**Proximity partners of the Andersen-Tawil Kir2.1 Δ314-315 mutant versus a membrane-anchored control in human Flp-In T-REx 293 cells**

Kir2.1 (KCNJ2) is an inward rectifier potassium channel; deletion of residues 314-315, found in type-1 Andersen-Tawil syndrome, impairs its trafficking so that the channel accumulates in the Golgi instead of reaching the cell surface. The mutant channel was fused to the promiscuous biotin ligase BirA* and expressed inducibly in human embryonic kidney-derived Flp-In T-REx 293 cells, and biotin-labeled neighbouring proteins were captured on streptavidin. A BirA* fused to a yeast transmembrane segment served as the background control.

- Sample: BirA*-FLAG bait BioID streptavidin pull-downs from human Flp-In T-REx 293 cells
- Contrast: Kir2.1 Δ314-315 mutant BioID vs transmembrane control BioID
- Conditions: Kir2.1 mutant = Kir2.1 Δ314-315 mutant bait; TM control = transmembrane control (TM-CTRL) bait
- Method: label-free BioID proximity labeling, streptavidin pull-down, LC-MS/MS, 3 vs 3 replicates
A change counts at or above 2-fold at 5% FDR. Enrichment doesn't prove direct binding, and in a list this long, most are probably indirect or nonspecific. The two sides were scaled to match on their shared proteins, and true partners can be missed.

Of 1414 proteins compared, 385 were enriched.

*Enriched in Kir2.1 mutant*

| symbol | protein name | fold | consistent replicates |
| --- | --- | --- | --- |
| BTF3 | Transcription factor BTF3 | 69x | 3/3 |
| STAM | Signal transducing adapter molecule 1 | 49x | 3/3 |
| SEC24B | Protein transport protein Sec24B | 42x | 3/3 |
| NACA | Nascent polypeptide-associated complex subunit alpha, muscle-specific form | 38x | 3/3 |
| SEC23A | Protein transport protein Sec23A | 36x | 3/3 |
| VAMP4 | Vesicle-associated membrane protein 4 | 32x | 3/3 |
| SQSTM1 | Sequestosome-1 | 31x | 3/3 |
| SEC23B | Protein transport protein Sec23B | 29x | 3/3 |
| STAM2 | Signal transducing adapter molecule 2 | 26x | 3/3 |
| ADGRA3 | Adhesion G protein-coupled receptor A3 | 25x | 2/2 |
| NMT1 | Glycylpeptide N-tetradecanoyltransferase 1 | 22x | 3/3 |
| GGA3 | ADP-ribosylation factor-binding protein GGA3 | 22x | 3/3 |
| IGF2R | Cation-independent mannose-6-phosphate receptor | 18x | 3/3 |
| CAV1 | Caveolin-1 | 16x | 3/3 |
| ZNF622 | Cytoplasmic 60S subunit biogenesis factor ZNF622 | 15x | 3/3 |
| SRP54 | Signal recognition particle subunit SRP54 | 15x | 3/3 |
| SLC3A2 | Amino acid transporter heavy chain SLC3A2 | 12x | 3/3 |
| NAA35 | N-alpha-acetyltransferase 35, NatC auxiliary subunit | 11x | 3/3 |
| HGS | Hepatocyte growth factor-regulated tyrosine kinase substrate | 11x | 3/3 |
| SRP72 | Signal recognition particle subunit SRP72 | 10x | 3/3 |
| SNX1 | Sorting nexin-1 | 8.9x | 3/3 |
| SNX6 | Sorting nexin-6 | 8.6x | 3/3 |
| SNX3 | Sorting nexin-3 | 8.6x | 3/3 |
| SLC38A2 | Sodium-coupled neutral amino acid symporter 2 | 8.4x | 3/3 |
| STUB1 | E3 ubiquitin-protein ligase CHIP | 8.4x | 3/3 |
| VAMP2 | Vesicle-associated membrane protein 2 | 7.9x | 3/3 |
| OCLN | Occludin | 7.7x | 3/3 |
| SEC23IP | SEC23-interacting protein | 7.6x | 3/3 |
| CLINT1 | Clathrin interactor 1 | 7.5x | 3/3 |
| DSG2 | Desmoglein-2 | 7.4x | 3/3 |
| SLC38A1 | Sodium-coupled neutral amino acid symporter 1 | 7.4x | 3/3 |
| SNX2 | Sorting nexin-2 | 7.3x | 3/3 |
| NAA10 | N-alpha-acetyltransferase 10 | 7.1x | 3/3 |
| STEAP3 | Metalloreductase STEAP3 | 7x | 3/3 |
| MACO1 | Macoilin | 7x | 3/3 |
| SLC30A6 | Zinc transporter 6 | 6.8x | 3/3 |
| ZFYVE16 | Zinc finger FYVE domain-containing protein 16 | 6.8x | 3/3 |
| GGA1 | ADP-ribosylation factor-binding protein GGA1 | 6.7x | 3/3 |
| SLC4A7 | Sodium bicarbonate cotransporter 3 | 6.6x | 3/3 |
| CPD | Carboxypeptidase D | 6.6x | 3/3 |
| RELL1 | RELT-like protein 1 | 6.5x | 3/3 |
| FAM219A | Protein FAM219A | 6.5x | 3/3 |
| DEPDC1B | DEP domain-containing protein 1B | 6.5x | 3/3 |
| ACBD3 | Golgi resident protein GCP60 | 6.2x | 3/3 |
| TFRC | Transferrin receptor protein 1 | 6.1x | 3/3 |
| EPN1 | Epsin-1 | 6x | 3/3 |
| GOSR1 | Golgi SNAP receptor complex member 1 | 5.9x | 3/3 |
| CD99 | CD99 antigen | 5.9x | 3/3 |
| NUMB | Protein numb homolog | 5.8x | 3/3 |
| EGFR | Epidermal growth factor receptor | 5.8x | 3/3 |
| STOM | Stomatin | 5.8x | 3/3 |
| SCFD1 | Sec1 family domain-containing protein 1 | 5.8x | 3/3 |
| MB21D2 | Nucleotidyltransferase MB21D2 | 5.7x | 3/3 |
| YIF1A | Protein YIF1A | 5.5x | 3/3 |
| PIK3R1 | Phosphatidylinositol 3-kinase regulatory subunit alpha | 5.4x | 3/3 |
| STX12 | Syntaxin-12 | 5.3x | 3/3 |
| STX10 | Syntaxin-10 | 5.3x | 3/3 |
| EMC8 | ER membrane protein complex subunit 8 | 5.3x | 3/3 |
| TRIP11 | Thyroid receptor-interacting protein 11 | 5.3x | 3/3 |
| RPL24 | Large ribosomal subunit protein eL24 | 5.3x | 3/3 |
| PSMD4 | 26S proteasome non-ATPase regulatory subunit 4 | 5.2x | 3/3 |
| PSMD1 | 26S proteasome non-ATPase regulatory subunit 1 | 5.2x | 3/3 |
| SPAG1 | Sperm-associated antigen 1 | 5.1x | 3/3 |
| FNDC3A | Fibronectin type-III domain-containing protein 3A | 5.1x | 3/3 |
| PDE3B | cGMP-inhibited 3',5'-cyclic phosphodiesterase 3B | 5x | 3/3 |
| RPL14 | Large ribosomal subunit protein eL14 | 5x | 3/3 |
| MYO6 | Unconventional myosin-VI | 4.9x | 3/3 |
| UNC5B | Netrin receptor UNC5B | 4.9x | 3/3 |
| ZFPL1 | Zinc finger protein-like 1 | 4.8x | 3/3 |
| VANGL1 | Vang-like protein 1 | 4.8x | 3/3 |
| LNPEP | Leucyl-cystinyl aminopeptidase | 4.8x | 3/3 |
| ADGRL2 | Adhesion G protein-coupled receptor L2 | 4.8x | 3/3 |
| STX7 | Syntaxin-7 | 4.7x | 3/3 |
| ROR2 | Tyrosine-protein kinase transmembrane receptor ROR2 | 4.6x | 3/3 |
| VAMP3 | Vesicle-associated membrane protein 3 | 4.6x | 3/3 |
| PDXDC1 | Pyridoxal-dependent decarboxylase domain-containing protein 1 | 4.6x | 3/3 |
| COPG1 | Coatomer subunit gamma-1 | 4.6x | 3/3 |
| GORASP2 | Golgi reassembly-stacking protein 2 | 4.6x | 3/3 |
| EPHA2 | Ephrin type-A receptor 2 | 4.6x | 3/3 |
| DSC2 | Desmocollin-2 | 4.5x | 3/3 |
| MCAM | Cell surface glycoprotein MUC18 | 4.5x | 3/3 |
| USO1 | General vesicular transport factor p115 | 4.4x | 3/3 |
| TMEM115 | Transmembrane protein 115 | 4.4x | 3/3 |
| STX5 | Syntaxin-5 | 4.4x | 3/3 |
| BNIP2 | BCL2/adenovirus E1B 19 kDa protein-interacting protein 2 | 4.4x | 2/2 |
| CCDC50 | Coiled-coil domain-containing protein 50 | 4.3x | 3/3 |
| EPS15 | Epidermal growth factor receptor substrate 15 | 4.3x | 3/3 |
| ARL13B | ADP-ribosylation factor-like protein 13B | 4.3x | 3/3 |
| WDR6 | tRNA (34-2'-O)-methyltransferase regulator WDR6 | 4.2x | 3/3 |
| COPG2 | Coatomer subunit gamma-2 | 4.1x | 3/3 |
| RAB1A | Ras-related protein Rab-1A | 4.1x | 3/3 |
| RER1 | Protein RER1 | 4.1x | 3/3 |
| EBAG9 | Receptor-binding cancer antigen expressed on SiSo cells | 4.1x | 3/3 |
| RPS27A | Ubiquitin-ribosomal protein eS31 fusion protein | 4.1x | 3/3 |
| MTDH | Protein LYRIC | 4.1x | 3/3 |
| SLC39A10 | Zinc transporter ZIP10 | 4.1x | 3/3 |
| MARK3 | MAP/microtubule affinity-regulating kinase 3 | 4x | 3/3 |
| SNAP23 | Synaptosomal-associated protein 23 | 4x | 3/3 |
| LSG1 | Large subunit GTPase 1 homolog | 4x | 3/3 |
| RABL3 | Rab-like protein 3 | 4x | 3/3 |
| PSMC6 | 26S proteasome regulatory subunit 10B | 4x | 3/3 |
| SLC30A5 | Proton-coupled zinc antiporter SLC30A5 | 4x | 3/3 |
| ADCY9 | Adenylate cyclase type 9 | 3.9x | 3/3 |
| ARFGAP3 | ADP-ribosylation factor GTPase-activating protein 3 | 3.9x | 3/3 |
| EMC2 | ER membrane protein complex subunit 2 | 3.8x | 3/3 |
| NUMBL | Numb-like protein | 3.8x | 3/3 |
| SEC13 | Protein SEC13 homolog | 3.8x | 3/3 |
| CCAR1 | Cell division cycle and apoptosis regulator protein 1 | 3.7x | 2/2 |
| STX8 | Syntaxin-8 | 3.7x | 3/3 |
| SCD | Stearoyl-CoA desaturase | 3.7x | 3/3 |
| SLC39A14 | Metal cation symporter ZIP14 | 3.7x | 3/3 |
| ZDHHC13 | Palmitoyltransferase ZDHHC13 | 3.7x | 3/3 |
| RAB35 | Ras-related protein Rab-35 | 3.7x | 3/3 |
| TBC1D22B | TBC1 domain family member 22B | 3.6x | 3/3 |
| NAA15 | N-alpha-acetyltransferase 15, NatA auxiliary subunit | 3.6x | 3/3 |
| CYLD | Ubiquitin carboxyl-terminal hydrolase CYLD | 3.6x | 3/3 |
| LMAN1 | Protein ERGIC-53 | 3.6x | 3/3 |
| HLA-A | HLA class I histocompatibility antigen, A alpha chain | 3.6x | 3/3 |
| DNAJB6 | DnaJ homolog subfamily B member 6 | 3.5x | 2/2 |
| TP53I11 | Tumor protein p53-inducible protein 11 | 3.5x | 2/2 |
| SLCO4A1 | Solute carrier organic anion transporter family member 4A1 | 3.5x | 3/3 |
| PDZD11 | PDZ domain-containing protein 11 | 3.5x | 3/3 |
| SLC7A5 | Large neutral amino acids transporter small subunit 1 | 3.5x | 3/3 |
| SLC30A7 | Zinc transporter 7 | 3.5x | 3/3 |
| CKAP4 | Cytoskeleton-associated protein 4 | 3.4x | 3/3 |
| ZFAND5 | AN1-type zinc finger protein 5 | 3.4x | 3/3 |
| VEZT | Vezatin | 3.4x | 3/3 |
| FAM171B | Protein FAM171B | 3.4x | 3/3 |
| TFG | Protein TFG | 3.4x | 2/2 |
| TEX264 | Testis-expressed protein 264 | 3.4x | 3/3 |
| JUP | Junction plakoglobin | 3.3x | 3/3 |
| MPZL1 | Myelin protein zero-like protein 1 | 3.3x | 2/2 |
| TMEM214 | Transmembrane protein 214 | 3.3x | 3/3 |
| SRPRB | Signal recognition particle receptor subunit beta | 3.3x | 3/3 |
| ACSL3 | Fatty acid CoA ligase Acsl3 | 3.3x | 3/3 |
| SCAMP3 | Secretory carrier-associated membrane protein 3 | 3.3x | 3/3 |
| SLC6A15 | Sodium-dependent neutral amino acid transporter B(0)AT2 | 3.3x | 3/3 |
| ARFIP1 | Arfaptin-1 | 3.2x | 3/3 |
| GOPC | Golgi-associated PDZ and coiled-coil motif-containing protein | 3.2x | 3/3 |
| HSP90B1 | Endoplasmin | 3.2x | 3/3 |
| GOLGA5 | Golgin subfamily A member 5 | 3.1x | 3/3 |
| GGT7 | Glutathione hydrolase 7 | 3.1x | 3/3 |
| SH3RF1 | E3 ubiquitin-protein ligase SH3RF1 | 3.1x | 2/2 |
| RINT1 | RAD50-interacting protein 1 | 3.1x | 3/3 |
| VPS45 | Vacuolar protein sorting-associated protein 45 | 3x | 3/3 |
| UFD1 | Ubiquitin recognition factor in ER-associated degradation protein 1 | 3x | 3/3 |
| SCARB1 | Scavenger receptor class B member 1 | 3x | 3/3 |
| SLC35E1 | Solute carrier family 35 member E1 | 3x | 3/3 |
| GRAMD1A | Protein Aster-A | 3x | 3/3 |
| UBIAD1 | UbiA prenyltransferase domain-containing protein 1 | 3x | 3/3 |
| TNIK | TRAF2 and NCK-interacting protein kinase | 3x | 3/3 |
| DNAJC7 | DnaJ homolog subfamily C member 7 | 2.9x | 3/3 |
| RAB6A | Ras-related protein Rab-6A | 2.9x | 3/3 |
| RABEP1 | Rab GTPase-binding effector protein 1 | 2.9x | 3/3 |
| PICALM | Phosphatidylinositol-binding clathrin assembly protein | 2.9x | 3/3 |
| SRPRA | Signal recognition particle receptor subunit alpha | 2.9x | 3/3 |
| EFNB1 | Ephrin-B1 | 2.9x | 3/3 |
| JAG2 | Protein jagged-2 | 2.9x | 3/3 |
| NPLOC4 | Nuclear protein localization protein 4 homolog | 2.8x | 3/3 |
| SMAP2 | Stromal membrane-associated protein 2 | 2.8x | 3/3 |
| SLC19A1 | Reduced folate transporter | 2.8x | 3/3 |
| EBP | 3-beta-hydroxysteroid-Delta(8),Delta(7)-isomerase | 2.8x | 3/3 |
| RPL31 | Large ribosomal subunit protein eL31 | 2.8x | 3/3 |
| VANGL2 | Vang-like protein 2 | 2.7x | 3/3 |
| FAF2 | FAS-associated factor 2 | 2.7x | 3/3 |
| MTMR6 | Phosphatidylinositol-3,5-bisphosphate 3-phosphatase MTMR6 | 2.7x | 3/3 |
| KTN1 | Kinectin | 2.7x | 3/3 |
| BAG3 | BAG family molecular chaperone regulator 3 | 2.7x | 3/3 |
| OSBPL2 | Oxysterol-binding protein-related protein 2 | 2.7x | 3/3 |
| ARF5 | ADP-ribosylation factor 5 | 2.7x | 3/3 |
| PANX1 | Pannexin-1 | 2.7x | 3/3 |
| PKMYT1 | Membrane-associated tyrosine- and threonine-specific cdc2-inhibitory kinase | 2.7x | 3/3 |
| CANT1 | Soluble calcium-activated nucleotidase 1 | 2.7x | 3/3 |
| PC | Pyruvate carboxylase, mitochondrial | 2.7x | 3/3 |
| SEMA4C | Semaphorin-4C | 2.7x | 3/3 |
| PIK3C2B | Phosphatidylinositol 4-phosphate 3-kinase C2 domain-containing subunit beta | 2.6x | 3/3 |
| SLC1A5 | Neutral amino acid transporter B(0) | 2.6x | 3/3 |
| RPL15 | Large ribosomal subunit protein eL15 | 2.6x | 3/3 |
| SLC12A2 | Solute carrier family 12 member 2 | 2.6x | 3/3 |
| RPL18 | Large ribosomal subunit protein eL18 | 2.6x | 3/3 |
| ARCN1 | Coatomer subunit delta | 2.6x | 3/3 |
| STX18 | Syntaxin-18 | 2.6x | 3/3 |
| ARHGAP1 | Rho GTPase-activating protein 1 | 2.6x | 3/3 |
| RPS7 | Small ribosomal subunit protein eS7 | 2.6x | 3/3 |
| CDC42EP1 | Cdc42 effector protein 1 | 2.6x | 3/3 |
| PACSIN2 | Protein kinase C and casein kinase substrate in neurons protein 2 | 2.6x | 3/3 |
| LRRC59 | Leucine-rich repeat-containing protein 59 | 2.5x | 3/3 |
| TMX4 | Thioredoxin-related transmembrane protein 4 | 2.5x | 3/3 |
| RPL28 | Large ribosomal subunit protein eL28 | 2.5x | 3/3 |
| CNNM3 | Metal transporter CNNM3 | 2.5x | 3/3 |
| BASP1 | Brain acid soluble protein 1 | 2.5x | 3/3 |
| FLOT2 | Flotillin-2 | 2.5x | 3/3 |
| STAMBP | STAM-binding protein | 2.5x | 3/3 |
| NSA2 | Ribosome biogenesis protein NSA2 homolog | 2.5x | 3/3 |
| TXNL1 | Thioredoxin-like protein 1 | 2.5x | 3/3 |
| ECH1 | Delta(3,5)-Delta(2,4)-dienoyl-CoA isomerase, mitochondrial | 2.5x | 3/3 |
| ZC3HAV1 | Zinc finger CCCH-type antiviral protein 1 | 2.5x | 3/3 |
| MBOAT7 | Membrane-bound acylglycerophosphatidylinositol O-acyltransferase MBOAT7 | 2.4x | 3/3 |
| ARL6IP5 | PRA1 family protein 3 | 2.4x | 3/3 |
| CLCN7 | H(+)/Cl(-) exchange transporter 7 | 2.4x | 3/3 |
| HSP90AB1 | Heat shock protein HSP 90-beta | 2.4x | 3/3 |
| MMGT1 | ER membrane protein complex subunit 5 | 2.4x | 3/3 |
| RAB33B | Ras-related protein Rab-33B | 2.4x | 3/3 |
| SHB | SH2 domain-containing adapter protein B | 2.4x | 3/3 |
| DST | Dystonin | 2.4x | 3/3 |
| DNAJC16 | DnaJ homolog subfamily C member 16 | 2.4x | 3/3 |
| COG4 | Conserved oligomeric Golgi complex subunit 4 | 2.4x | 3/3 |
| SNX5 | Sorting nexin-5 | 2.4x | 3/3 |
| IRS4 | Insulin receptor substrate 4 | 2.4x | 3/3 |
| SAR1A | Small COPII coat GTPase SAR1A | 2.3x | 3/3 |
| UBE2J1 | Ubiquitin-conjugating enzyme E2 J1 | 2.3x | 3/3 |
| RHBDD2 | Rhomboid domain-containing protein 2 | 2.3x | 3/3 |
| SEC63 | Translocation protein SEC63 homolog | 2.3x | 3/3 |
| SEC61B | Protein transport protein Sec61 subunit beta | 2.3x | 3/3 |
| SPCS1 | Signal peptidase complex subunit 1 | 2.3x | 3/3 |
| BAG2 | BAG family molecular chaperone regulator 2 | 2.3x | 3/3 |
| RPL10 | Large ribosomal subunit protein uL16 | 2.3x | 3/3 |
| SCRIB | Protein scribble homolog | 2.3x | 3/3 |
| SNAP47 | Synaptosomal-associated protein 47 | 2.3x | 3/3 |
| MAP3K7 | Mitogen-activated protein kinase kinase kinase 7 | 2.2x | 3/3 |
| SFT2D3 | Vesicle transport protein SFT2C | 2.2x | 3/3 |
| SEC22B | Vesicle-trafficking protein SEC22b | 2.2x | 3/3 |
| ALDH3A2 | Aldehyde dehydrogenase family 3 member A2 | 2.2x | 3/3 |
| RPL18A | Large ribosomal subunit protein eL20 | 2.2x | 3/3 |
| SCD5 | Stearoyl-CoA desaturase 5 | 2.2x | 2/2 |
| STIM1 | Stromal interaction molecule 1 | 2.2x | 3/3 |
| GPR89B | Golgi pH regulator B | 2.1x | 3/3 |
| ATP1A1 | Sodium/potassium-transporting ATPase subunit alpha-1 | 2.1x | 3/3 |
| SRP9 | Signal recognition particle 9 kDa protein | 2.1x | 3/3 |
| RPL26 | Large ribosomal subunit protein uL24 | 2.1x | 3/3 |
| CCDC47 | PAT complex subunit CCDC47 | 2.1x | 3/3 |
| LSR | Lipolysis-stimulated lipoprotein receptor | 2.1x | 3/3 |
| BRAP | BRCA1-associated protein | 2.1x | 3/3 |
| ITGB1 | Integrin beta-1 | 2.1x | 3/3 |
| ATAD3A | ATPase family AAA domain-containing protein 3A | 2.1x | 3/3 |
| TACC1 | Transforming acidic coiled-coil-containing protein 1 | 2.1x | 3/3 |
| RPL29 | Large ribosomal subunit protein eL29 | 2.1x | 3/3 |
| BSG | Basigin | 2.1x | 3/3 |
| ANKLE2 | Ankyrin repeat and LEM domain-containing protein 2 | 2.1x | 3/3 |
| EMD | Emerin | 2x | 3/3 |
| VRK2 | Serine/threonine-protein kinase VRK2 | 2x | 3/3 |
| RPL7 | Large ribosomal subunit protein uL30 | 2x | 3/3 |
| EPB41L1 | Band 4.1-like protein 1 | 2x | 3/3 |
| GBA2 | Non-lysosomal glucosylceramidase | 2x | 3/3 |
| OCRL | Inositol polyphosphate 5-phosphatase OCRL | 2x | 3/3 |
| CHMP2B | Charged multivesicular body protein 2b | 2x | 3/3 |
| CC2D1A | Coiled-coil and C2 domain-containing protein 1A | 2x | 3/3 |

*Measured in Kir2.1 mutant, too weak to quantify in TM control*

| gene | protein | replicates detected |
| --- | --- | --- |
| KCNJ2 | Inward rectifier potassium channel 2 | 3/3 |
| NIPSNAP2 | Protein NipSnap homolog 2 | 3/3 |
| TOM1L2 | TOM1-like protein 2 | 3/3 |
| AP1AR | AP-1 complex-associated regulatory protein | 3/3 |
| TOM1 | Target of Myb1 membrane trafficking protein | 3/3 |
| SCAMP2 | Secretory carrier-associated membrane protein 2 | 3/3 |
| SHISA2 | Protein shisa-2 homolog | 3/3 |
| DLG1 | Disks large homolog 1 | 3/3 |
| EFNB2 | Ephrin-B2 | 3/3 |
| KIAA0319L | Dyslexia-associated protein KIAA0319-like protein | 3/3 |
| RABGEF1 | Rab5 GDP/GTP exchange factor | 3/3 |
| EPN2 | Epsin-2 | 3/3 |
| SLC20A2 | Sodium-dependent phosphate transporter 2 | 3/3 |
| FTSJ1 | tRNA (cytidine(32)/guanosine(34)-2'-O)-methyltransferase | 3/3 |
| BAMBI | BMP and activin membrane-bound inhibitor homolog | 3/3 |
| GNS | N-acetylglucosamine-6-sulfatase | 3/3 |
| CEMIP2 | Cell surface hyaluronidase CEMIP2 | 3/3 |
| MARK2 | Serine/threonine-protein kinase MARK2 | 3/3 |
| TMEM51 | Transmembrane protein 51 | 3/3 |
| PAQR3 | Progestin and adipoQ receptor family member 3 | 3/3 |
| VTI1B | Vesicle transport through interaction with t-SNAREs homolog 1B | 3/3 |
| NIPSNAP1 | Protein NipSnap homolog 1 | 3/3 |
| TOM1L1 | TOM1-like protein 1 | 3/3 |
| HIP1 | Huntingtin-interacting protein 1 | 3/3 |
| GORAB | RAB6-interacting golgin | 3/3 |
| SLC7A2 | Cationic amino acid transporter 2 | 3/3 |
| SLC29A1 | Equilibrative nucleoside transporter 1 | 3/3 |
| SLC12A7 | Solute carrier family 12 member 7 | 3/3 |
| PDIA3 | Protein disulfide-isomerase A3 | 3/3 |
| SLC7A1 | High affinity cationic amino acid transporter 1 | 3/3 |
| ATP13A3 | Polyamine-transporting ATPase 13A3 | 3/3 |
| NFXL1 | NF-X1-type zinc finger protein NFXL1 | 3/3 |
| ABLIM1 | Actin-binding LIM protein 1 | 3/3 |
| SLC22A5 | Organic cation/carnitine transporter 2 | 3/3 |
| UFSP2 | Ufm1-specific protease 2 | 3/3 |
| ITGA6 | Integrin alpha-6 | 3/3 |
| ITM2B | Integral membrane protein 2B | 3/3 |
| SLC30A4 | Probable proton-coupled zinc antiporter SLC30A4 | 3/3 |
| ABCC5 | ATP-binding cassette sub-family C member 5 | 3/3 |
| VPS37A | Vacuolar protein sorting-associated protein 37A | 3/3 |
| TMEM184B | Transmembrane protein 184B | 3/3 |
| SPATA2 | Spermatogenesis-associated protein 2 | 3/3 |
| DBT | Lipoamide acyltransferase component of branched-chain alpha-keto acid dehydrogenase complex, mitochondrial | 3/3 |
| CYB5R1 | NADH-cytochrome b5 reductase 1 | 3/3 |
| HEXB | Beta-hexosaminidase subunit beta | 3/3 |
| PLPP3 | Phospholipid phosphatase 3 | 3/3 |
| ATP2C1 | Calcium-transporting ATPase type 2C member 1 | 3/3 |
| FAM135A | Protein FAM135A | 3/3 |
| NAA38 | N-alpha-acetyltransferase 38, NatC auxiliary subunit | 3/3 |
| GPRC5C | G-protein coupled receptor family C group 5 member C | 3/3 |
| CUEDC1 | CUE domain-containing protein 1 | 3/3 |
| PLEKHA8 | Pleckstrin homology domain-containing family A member 8 | 3/3 |
| LRRC57 | Leucine-rich repeat-containing protein 57 | 3/3 |
| ARF6 | ADP-ribosylation factor 6 | 3/3 |
| ADAM9 | Disintegrin and metalloproteinase domain-containing protein 9 | 3/3 |
| PPIB | Peptidyl-prolyl cis-trans isomerase B | 3/3 |
| JAM3 | Junctional adhesion molecule C | 3/3 |
| CGRRF1 | Cell growth regulator with RING finger domain protein 1 | 3/3 |
| ATP7B | Copper-transporting ATPase 2 | 3/3 |
| TMEM59 | Transmembrane protein 59 | 3/3 |
| SLC12A4 | Solute carrier family 12 member 4 | 3/3 |
| RNF34 | E3 ubiquitin-protein ligase RNF34 | 3/3 |
| ALCAM | CD166 antigen | 3/3 |
| KCNJ8 | ATP-sensitive inward rectifier potassium channel 8 | 3/3 |
| ILDR2 | Immunoglobulin-like domain-containing receptor 2 | 3/3 |
| KCNB2 | Potassium voltage-gated channel subfamily B member 2 | 3/3 |
| PDIA4 | Protein disulfide-isomerase A4 | 3/3 |
| NACA4P | Putative nascent polypeptide-associated complex subunit alpha-like protein | 3/3 |
| FAM234B | Protein FAM234B | 3/3 |
| PDIA6 | Protein disulfide-isomerase A6 | 3/3 |
| CACHD1 | VWFA and cache domain-containing protein 1 | 3/3 |
| SLC9A8 | Sodium/hydrogen exchanger 8 | 3/3 |
| MPP7 | MAGUK p55 subfamily member 7 | 3/3 |
| GJA1 | Gap junction alpha-1 protein | 3/3 |
| VPS13B | Intermembrane lipid transfer protein VPS13B | 3/3 |
| USP6NL | USP6 N-terminal-like protein | 3/3 |
| FAM171A1 | Protein FAM171A1 | 3/3 |
| PCDH7 | Protocadherin-7 | 3/3 |
| ST7 | Suppressor of tumorigenicity 7 protein | 3/3 |
| SEC24D | Protein transport protein Sec24D | 3/3 |
| IFNGR1 | Interferon gamma receptor 1 | 3/3 |
| SLC12A6 | Solute carrier family 12 member 6 | 3/3 |
| VPS54 | Vacuolar protein sorting-associated protein 54 | 3/3 |
| ATP7A | Copper-transporting ATPase 1 | 3/3 |
| ITGA2 | Integrin alpha-2 | 3/3 |
| ATP9A | Probable phospholipid-transporting ATPase IIA | 3/3 |
| PTPN9 | Tyrosine-protein phosphatase non-receptor type 9 | 3/3 |
| UNC5C | Netrin receptor UNC5C | 3/3 |
| PPP1R37 | Protein phosphatase 1 regulatory subunit 37 | 3/3 |
| EMC4 | ER membrane protein complex subunit 4 | 3/3 |
| ERGIC3 | Endoplasmic reticulum-Golgi intermediate compartment protein 3 | 3/3 |
| CBARP | Voltage-dependent calcium channel beta subunit-associated regulatory protein | 3/3 |
| NBR1 | Next to BRCA1 gene 1 protein | 3/3 |
| GINM1 | Glycoprotein integral membrane protein 1 | 3/3 |
| INSR | Insulin receptor | 3/3 |
| FRS2 | Fibroblast growth factor receptor substrate 2 | 3/3 |
| NETO2 | Neuropilin and tolloid-like protein 2 | 3/3 |
| DLG3 | Disks large homolog 3 | 3/3 |
| PIP5K1A | Phosphatidylinositol 4-phosphate 5-kinase type-1 alpha | 3/3 |
| FAM177A1 | Protein FAM177A1 | 3/3 |
| ATP13A1 | Endoplasmic reticulum transmembrane helix translocase | 3/3 |
| USP8 | Ubiquitin carboxyl-terminal hydrolase 8 | 3/3 |
| IGF1R | Insulin-like growth factor 1 receptor | 3/3 |
| GCC1 | GRIP and coiled-coil domain-containing protein 1 | 3/3 |
| GGA2 | ADP-ribosylation factor-binding protein GGA2 | 3/3 |
| ATP2B4 | Plasma membrane calcium-transporting ATPase 4 | 3/3 |
| PLD3 | 5'-3' exonuclease PLD3 | 3/3 |
| MON2 | Protein MON2 homolog | 3/3 |
| ARHGEF10 | Rho guanine nucleotide exchange factor 10 | 3/3 |
| GOLGA3 | Golgin subfamily A member 3 | 3/3 |
| GPRIN3 | G protein-regulated inducer of neurite outgrowth 3 | 3/3 |
| THSD1 | Thrombospondin type-1 domain-containing protein 1 | 3/3 |
| SLC35F5 | Solute carrier family 35 member F5 | 3/3 |
| RAP1B | Ras-related protein Rap-1b | 3/3 |
| TRAPPC8 | Trafficking protein particle complex subunit 8 | 3/3 |
| CYB5R3 | NADH-cytochrome b5 reductase 3 | 3/3 |
| COG2 | Conserved oligomeric Golgi complex subunit 2 | 3/3 |
| WDR7 | WD repeat-containing protein 7 | 3/3 |
| EPHB4 | Ephrin type-B receptor 4 | 3/3 |
| MIB1 | E3 ubiquitin-protein ligase MIB1 | 3/3 |
| KHNYN | Protein KHNYN | 3/3 |
| ITGA1 | Integrin alpha-1 | 3/3 |
| SNX12 | Sorting nexin-12 | 3/3 |
| STX3 | Syntaxin-3 | 3/3 |
| OSBP | Oxysterol-binding protein 1 | 3/3 |
| HIP1R | Huntingtin-interacting protein 1-related protein | 3/3 |
| FCHO2 | F-BAR domain only protein 2 | 3/3 |
| PTK7 | Inactive tyrosine-protein kinase 7 | 3/3 |
| UBE3A | Ubiquitin-protein ligase E3A | 3/3 |
| LRIG3 | Leucine-rich repeats and immunoglobulin-like domains protein 3 | 3/3 |
| LMBRD2 | G-protein coupled receptor-associated protein LMBRD2 | 3/3 |
| JAG1 | Protein jagged-1 | 3/3 |
| SH3BP4 | SH3 domain-binding protein 4 | 3/3 |
| PLEKHA3 | Pleckstrin homology domain-containing family A member 3 | 3/3 |
| GBF1 | Golgi-specific brefeldin A-resistance guanine nucleotide exchange factor 1 | 3/3 |
| LMNB2 | Lamin-B2 | 3/3 |
| CAPN15 | Calpain-15 | 3/3 |
| TMEM131 | Transmembrane protein 131 | 3/3 |

Proteins enriched near the mutant channel include the COPII coat (SEC23A, SEC23B, SEC24B), the nascent polypeptide-associated complex (NACA, BTF3), signal recognition particle subunits (SRP54, SRP72) and ESCRT-0 components (HGS, STAM, STAM2), pointing to ER export and endosomal sorting toward degradation. Sorting nexins SNX1, SNX3 and SNX6 and SQSTM1 are also prominent. Labeling reflects proximity within a short radius, not necessarily direct binding.